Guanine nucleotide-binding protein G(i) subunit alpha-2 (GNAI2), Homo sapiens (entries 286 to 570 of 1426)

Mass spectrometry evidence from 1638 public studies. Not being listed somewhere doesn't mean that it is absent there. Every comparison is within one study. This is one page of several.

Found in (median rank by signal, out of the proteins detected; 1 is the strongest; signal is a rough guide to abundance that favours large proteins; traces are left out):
pancreatic β-like cell spheroids	#300 of 2400 (1 study)
thyroid gland	#390 of 4000 (3 studies, 320 to 440)
alveoli	#230 of 1400 (1 study)
iPSC-derived cardioids	#420 of 4600 (1 study)
lung alveoli	#260 of 1700 (1 study)
brain parenchyma	#150 of 570 (1 study)
HMy2.C1R cells	#550 of 7700 (1 study)
cardiac organoids	#450 of 5200 (2 studies, 400 to 500)
iPSC-derived midbrain progenitor cells	#510 of 6700 (1 study)
mesenchymal stem cells	#430 of 4800 (4 studies, 120 to 3300)
induced pluripotent stem cells	#520 of 7000 (20 studies, middle half 460 to 720)
articular chondrocytes	#390 of 4000 (2 studies, 280 to 510)
KGN cells	#400 of 4100 (3 studies, 210 to 530)
LX-2 cells	#540 of 7300 (2 studies, 500 to 580)
colon	#420 of 4300 (9 studies, middle half 360 to 920)
dental pulp stem cells	#420 of 4400 (1 study)
subcutaneous adipose tissue	#350 of 3100 (4 studies, 180 to 1300)
HFF-1 cells (Homo sapiens with Monkeypox virus)	#350 of 3000 (1 study)
mural thrombus	#270 of 1700 (1 study)
saliva (microbial community with Homo sapiens)	#220 of 1100 (1 study)
MM6 cells	#500 of 5900 (1 study)
nasal epithelium ALI culture (Homo sapiens with Severe acute respiratory syndrome coronavirus 2)	#430 of 4300 (1 study)
Ewing sarcoma xenograft tumors (Homo sapiens with Mus musculus)	#480 of 5600 (1 study)
bronchial epithelial cells	#400 of 3700 (3 studies, 300 to 640)
mature scar	#250 of 1400 (1 study)
placenta barrier model	#550 of 7000 (1 study)
HMC3 cells	#590 of 8100 (2 studies, 160 to 1000)
fibroblastic foci	#300 of 2000 (2 studies, 240 to 350)
paraganglioma	#390 of 3500 (1 study)
KMS-34 cells	#460 of 4700 (1 study)
iPS cells	#390 of 3400 (5 studies, 300 to 900)
MAST109 cells	#620 of 8700 (1 study)
TT cells	#600 of 8100 (1 study)
urinary bladder	#370 of 3100 (2 studies, 310 to 430)
intervertebral disc (Homo sapiens with Mycobacterium tuberculosis)	#250 of 1400 (1 study)
sural nerve	#200 of 920 (1 study)
glioblastoma tumor	#380 of 3100 (1 study)
SD-1 cells	#510 of 5700 (1 study)
stem cell-derived cerebral organoids	#510 of 5600 (1 study)
vertebral bone	#130 of 360 (1 study)
myoblasts (Homo sapiens with Zika virus)	#390 of 3300 (1 study)
infected red blood cells (Plasmodium falciparum with Homo sapiens)	#300 of 1900 (1 study)
epithelium overlying fibroblastic foci	#340 of 2500 (1 study)
hCMEC/D3 cells	#510 of 5500 (2 studies, 380 to 640)
iPSC-derived cardiac cells	#570 of 6800 (1 study)
RS4;11 cells	#520 of 5800 (1 study)
LN-18 cells	#330 of 2300 (1 study)
retina	#450 of 4100 (2 studies, 110 to 780)
ascending colon	#330 of 2300 (1 study)
BEAS-2B cells	#350 of 2500 (3 studies, 290 to 440)
honeycomb cyst airway	#420 of 3500 (1 study)
ileum	#420 of 3500 (1 study)
NCH82 cells	#360 of 2600 (1 study)
SK-OV-3 cells	#490 of 4800 (3 studies, 330 to 760)
Merkel cell carcinoma xenograft tumor (Homo sapiens with Mus musculus)	#730 of 11000 (1 study)
HEK293T cells (Homo sapiens with Severe acute respiratory syndrome coronavirus 2)	#510 of 5200 (1 study)
BJ fibroblasts	#350 of 2500 (1 study)
lung airway cells	#270 of 1500 (1 study)
OCI-AML2 cells	#550 of 6100 (1 study)
bone marrow	#440 of 3800 (2 studies, 210 to 670)
prefrontal cortex	#500 of 5000 (2 studies, 400 to 610)
abdominal aorta	#180 of 600 (1 study)
lymphoblastoid cells	#430 of 3600 (2 studies, 250 to 610)
amnion	#330 of 2100 (1 study)
SGBS preadipocytes	#370 of 2600 (1 study)
embryonic stem cells	#610 of 7100 (6 studies, 380 to 1200)
C-28/I2 cells	#450 of 3800 (1 study)
WPMY-1 cells	#400 of 3100 (1 study)
metastatic pancreatic ductal adenocarcinoma tumor	#600 of 7000 (1 study)
A375R cells	#540 of 5600 (1 study)
BT-549 cells	#610 of 7000 (3 studies, 260 to 750)
HK-2 cells	#490 of 4600 (2 studies, 400 to 590)
OVCAR-8 cells	#470 of 4100 (2 studies, 220 to 720)
blood	#420 of 3400 (1 study)
exocrine pancreas	#560 of 5800 (2 studies, 290 to 820)
right atrial appendage	#460 of 3900 (1 study)
vestibular schwannoma	#170 of 530 (1 study)
adipocytes	#450 of 3700 (2 studies, 420 to 480)
KG-1a cells	#570 of 6000 (1 study)
spleen	#420 of 3200 (1 study)
SNU-387 cells	#590 of 6300 (2 studies, 300 to 870)
skin fibroblasts	#470 of 4100 (7 studies, 220 to 550)
gastric tumor stroma	#290 of 1500 (1 study)
H1299 cells	#630 of 7300 (3 studies, 330 to 1100)
small airway	#380 of 2600 (1 study)
peripheral blood leukocytes	#480 of 4100 (1 study)
DKFZ-BT40 cells	#560 of 5600 (1 study)
pancreatic stellate cells	#490 of 4200 (1 study)
skin	#440 of 3400 (11 studies, middle half 280 to 510)
meningioma	#250 of 1100 (3 studies, 90 to 270)
PC-3 cells	#550 of 5200 (9 studies, middle half 390 to 700)
AGS cells	#550 of 5300 (3 studies, 430 to 1500)
OVCAR-3 cells	#650 of 7300 (3 studies, 510 to 880)
colon mucosa	#470 of 3700 (4 studies, 220 to 710)
dental pulp	#220 of 870 (1 study)
JeKo-1 cells	#570 of 5500 (1 study)
articular cartilage	#470 of 3800 (2 studies, 430 to 520)
testicular peritubular cells	#390 of 2600 (2 studies, 360 to 410)
GSC456 glioblastoma stem cells	#640 of 7000 (1 study)
chorionic villi	#260 of 1100 (2 studies, 230 to 290)
induced hepatocytes	#590 of 5900 (1 study)
ovarian carcinoma	#510 of 4400 (1 study)
heart	#460 of 3500 (4 studies, 370 to 690)
HBEC3-KT cells	#530 of 4600 (1 study)
hESC-derived organoids	#660 of 7200 (1 study)
seminal plasma	#220 of 780 (1 study)
ACHN cells	#460 of 3400 (1 study)
epidermal keratinocytes	#420 of 2900 (3 studies, 140 to 1300)
UM-UC-3 cells	#500 of 4100 (2 studies, 270 to 740)
MM.1S cells	#590 of 5600 (8 studies, middle half 490 to 860)
451Lu cells	#500 of 4000 (1 study)
NUGC cells	#380 of 2200 (1 study)
cartilage	#200 of 620 (1 study)
cytotrophoblast progenitor cells	#430 of 2900 (1 study)
foreskin fibroblasts	#430 of 3000 (3 studies, 340 to 690)
head and neck squamous cell carcinoma tumor	#760 of 9200 (1 study)
Caki-2 cells	#460 of 3300 (1 study)
KYSE-270 cells	#730 of 8300 (1 study)
low-grade serous ovarian carcinoma cell lines	#590 of 5500 (1 study)
HLE-B3 cells	#550 of 4600 (1 study)
HUVEC-CS cells	#620 of 5900 (1 study)
T24 cells	#610 of 5700 (3 studies, 420 to 1800)
motor cortex	#440 of 3000 (1 study)
PC-3 and PC-3M cells	#410 of 2600 (1 study)
RCC4 cells	#640 of 6300 (1 study)
triple-negative breast cancer cells	#390 of 2300 (1 study)
cerebellum	#500 of 3700 (5 studies, 130 to 980)
outer annulus fibrosus	#320 of 1500 (1 study)
liver	#560 of 4700 (21 studies, middle half 430 to 790)
Jurkat cells	#630 of 5900 (18 studies, middle half 500 to 910)
HEL92.1.7 cells	#630 of 5800 (1 study)
SUP-T1 cells	#430 of 2700 (2 studies, 360 to 500)
skeletal muscle organoids	#250 of 920 (1 study)
iPSC-derived cardiomyocytes	#560 of 4600 (8 studies, middle half 470 to 710)
brainstem organoids	#460 of 3000 (1 study)
T-ALL cells	#570 of 4800 (2 studies, 510 to 640)
glomerulus	#340 of 1700 (4 studies, 260 to 920)
hippocampus	#540 of 4100 (4 studies, 330 to 1100)
AML cells	#640 of 5800 (4 studies, 190 to 810)
umbilical artery	#190 of 500 (1 study)
HFF-1 cells (Homo sapiens with Human betaherpesvirus 5)	#600 of 5100 (1 study)
air-liquid interface bronchial epithelial cultures (Homo sapiens with Rhinovirus C)	#370 of 1900 (1 study)
RPE1 cells	#460 of 3000 (5 studies, 420 to 610)
bone marrow mesenchymal stem cells	#530 of 4000 (3 studies, 340 to 2900)
endometrium	#530 of 4000 (1 study)
colon cancer cells	#660 of 6100 (1 study)
bone marrow stromal stem cells	#510 of 3700 (1 study)
distal colon	#340 of 1600 (1 study)
duodenum	#290 of 1200 (1 study)
LM3 cells	#620 of 5300 (1 study)
OV81.2 cells	#720 of 7200 (1 study)
Capan-2 cells	#520 of 3700 (2 studies, 490 to 550)
WaGa cells (Homo sapiens with Merkel cell polyomavirus)	#550 of 4200 (1 study)
Ishikawa cells	#630 of 5400 (2 studies, 500 to 760)
induced neurons	#660 of 5900 (5 studies, 220 to 1600)
mammary gland	#260 of 950 (1 study)
KBM-7 cells	#740 of 7500 (1 study)
T2 cells	#590 of 4700 (1 study)
NCI-H1975 cells	#640 of 5500 (2 studies, 480 to 800)
QBI-293 cells	#720 of 7000 (1 study)
SUIT-2.028 cells	#360 of 1700 (1 study)
temporal artery	#560 of 4200 (1 study)
right ventricle myocardium	#440 of 2600 (1 study)
intestinal organoid monolayers (Homo sapiens with microbial community)	#690 of 6300 (1 study)
SW1990 cells	#730 of 7000 (1 study)
semen	#370 of 1800 (1 study)
occipital artery	#570 of 4200 (1 study)
thrombus	#370 of 1800 (2 studies, 130 to 600)
NCI-H1650 cells	#510 of 3300 (1 study)
HT-1080 cells	#630 of 5000 (5 studies, 400 to 1200)
proximal colon	#350 of 1600 (1 study)
MOLT-4 cells	#660 of 5600 (2 studies, 510 to 820)
melanoma tumor	#460 of 2700 (1 study)
BJ-5ta cells	#720 of 6400 (1 study)
UT-7 cells	#690 of 5900 (1 study)
SW480 and SW620 cells	#540 of 3700 (1 study)
kidney tubulointerstitium	#740 of 6800 (1 study)
iPSC-derived cardiomyocyte differentiation culture	#600 of 4400 (1 study)
N/TERT keratinocytes	#620 of 4700 (1 study)
kidney organoids	#560 of 3800 (2 studies, 460 to 660)
colorectal tumor	#580 of 4000 (5 studies, 400 to 830)
A1847 cells	#600 of 4400 (1 study)
podocytes	#470 of 2700 (2 studies, 170 to 760)
SK-MEL-147 cells	#810 of 8000 (1 study)
HEL cells	#680 of 5500 (1 study)
neural progenitor cells	#700 of 5700 (5 studies, 300 to 1100)
MRC-5 cells (Homo sapiens with Simian adenovirus Y25 with Severe acute respiratory syndrome coronavirus 2)	#710 of 5900 (1 study)
drain fluid	#360 of 1500 (1 study)
HPAF-II cells	#480 of 2700 (3 studies, 440 to 610)
rectal cancer	#580 of 4000 (1 study)
bone marrow mesenchymal progenitor cells	#550 of 3500 (1 study)
amygdala	#380 of 1700 (1 study)
lung fibroblasts on scaffold	#180 of 390 (1 study)
surgical drain fluid	#380 of 1700 (1 study)
BT40 cells	#640 of 4600 (1 study)
pluripotent stem cells	#700 of 5600 (1 study)
stem cell-derived cardiomyocyte aggregates	#590 of 4000 (1 study)
NALM-6 cells	#850 of 8100 (1 study)
MRC-5 cells	#560 of 3500 (3 studies, 250 to 1300)
OPM-2 cells	#850 of 8100 (1 study)
MKN cells	#450 of 2200 (1 study)
trophectoderm-like cells	#880 of 8600 (1 study)
MEL202 R625G-DEG cells	#840 of 7900 (1 study)
kidney cortex	#530 of 3100 (3 studies, 29 to 860)
RPMI-8226 cells	#670 of 4900 (3 studies, 590 to 1200)
granulosa cells	#610 of 4000 (4 studies, 460 to 730)
A431 cells	#850 of 7900 (3 studies, 830 to 1900)
cerebral thrombus	#220 of 530 (1 study)
A673 cells	#740 of 5900 (2 studies, 350 to 1100)
Burkitt lymphoma tumor	#670 of 4900 (1 study)
BE(2)-C cells	#830 of 7400 (1 study)
kidney	#520 of 3000 (7 studies, 320 to 790)
cancer-associated fibroblasts	#790 of 6700 (2 studies, 480 to 1100)
esophagus	#510 of 2800 (6 studies, 280 to 1200)
A375 cells	#740 of 5800 (15 studies, middle half 560 to 1100)
KURAMOCHI cells	#690 of 5100 (1 study)
pancreatic islets	#670 of 4700 (3 studies, 96 to 960)
iPSC-derived neural cells	#890 of 8300 (1 study)
left atrium	#710 of 5300 (1 study)
left ventricle myocardium	#510 of 2700 (2 studies, 500 to 530)
LPS141 cells	#900 of 8200 (1 study)
hepatocyte spheroids	#560 of 3200 (3 studies, 530 to 1200)
K029A cells	#800 of 6600 (1 study)
sputum	#370 of 1400 (4 studies, 120 to 830)
Purkinje cells	#580 of 3400 (1 study)
breast tumor	#560 of 3200 (9 studies, middle half 460 to 620)
PNT1A cells	#730 of 5300 (1 study)
H226 cells	#560 of 3100 (1 study)
pancreatic neuroendocrine neoplasm	#840 of 7000 (1 study)
SaOS-2 cells	#740 of 5400 (2 studies, 440 to 1100)
MDA-MB-231 cells	#660 of 4100 (36 studies, middle half 420 to 1000)
menstrual blood-derived mesenchymal stem cells	#360 of 1300 (1 study)
right atrium	#740 of 5200 (2 studies, 700 to 780)
uterosacral ligament	#300 of 870 (1 study)
bile	#460 of 2000 (2 studies, 390 to 530)
MCF7-TR cells	#570 of 3100 (1 study)
low-grade serous ovarian cancer cells	#600 of 3400 (1 study)
patient-derived tumoroids	#840 of 6600 (1 study)
astrocytes (Homo sapiens with Human immunodeficiency virus 1 with Severe acute respiratory syndrome coronavirus 2)	#770 of 5600 (1 study)
intrahepatic cholangiocarcinoma cell lines	#530 of 2700 (1 study)
terminal ileum	#400 of 1500 (1 study)
MKN45 cells	#510 of 2400 (1 study)
trophectoderm stem cells	#570 of 3000 (1 study)
RD cells	#910 of 7700 (2 studies, 670 to 1100)
ES-2 cells	#720 of 4800 (1 study)
Ewing sarcoma cells	#890 of 7300 (1 study)
cerebral arteries	#220 of 430 (1 study)
SK-MEL-28 cells	#880 of 7000 (2 studies, 660 to 1100)
SET-2 cells	#820 of 5900 (1 study)
HCCLM3 cells	#810 of 5800 (1 study)
inner annulus fibrosus	#330 of 970 (1 study)
perirhinal cortex	#750 of 4900 (1 study)
astrocytes (Homo sapiens with Severe acute respiratory syndrome coronavirus 2)	#800 of 5600 (1 study)
HPB-ALL cells	#610 of 3200 (1 study)
BxPC-3 cells	#620 of 3300 (3 studies, 590 to 620)
SK-N-SH cells (Homo sapiens with Severe acute respiratory syndrome coronavirus 2)	#730 of 4600 (1 study)
esophageal epithelium	#540 of 2500 (1 study)
SUIT-2 cells	#540 of 2500 (1 study)
A-498 cells	#790 of 5300 (2 studies, 450 to 1100)
myotubes	#540 of 2500 (3 studies, 280 to 1400)
tumor pericytes	#810 of 5600 (1 study)
alveolar type 2 epithelial cells	#550 of 2600 (1 study)
HepaRG cells	#510 of 2200 (3 studies, 350 to 1200)
HFFF2 cells (Homo sapiens with Human betaherpesvirus 5)	#900 of 6800 (1 study)
cultured adipocytes	#840 of 6000 (1 study)
H1975 cells	#600 of 3000 (1 study)
AC16 cells	#880 of 6500 (2 studies, 800 to 960)
SW620 cells	#780 of 5000 (6 studies, 180 to 1300)
H460 cells	#760 of 4800 (2 studies, 620 to 890)
fibroblasts (Homo sapiens with Human betaherpesvirus 5)	#910 of 6900 (1 study)
exocrine pancreas parenchyma	#540 of 2500 (1 study)
U2OS cells	#790 of 5200 (18 studies, middle half 490 to 1200)
H9 embryonic stem cells	#750 of 4600 (1 study)
hepatocyte-like cells	#630 of 3300 (1 study)
wound fluid	#300 of 750 (1 study)
intervertebral disc	#410 of 1400 (1 study)
bronchoalveolar lavage fluid	#490 of 1900 (4 studies, 85 to 540)
hepatic progenitor cells	#650 of 3400 (1 study)
dentate gyrus	#780 of 4900 (1 study)
dermal microvascular endothelial cells	#920 of 6700 (2 studies, 620 to 1200)
AC16 cells (Homo sapiens with Severe acute respiratory syndrome coronavirus 2)	#740 of 4400 (1 study)
COR-L24 cells	#1000 of 8500 (1 study)
1321N1 cells	#1200 of 11000 (1 study)
IMR-32 cells	#640 of 3200 (1 study)
thyroid	#500 of 1900 (3 studies, 290 to 1300)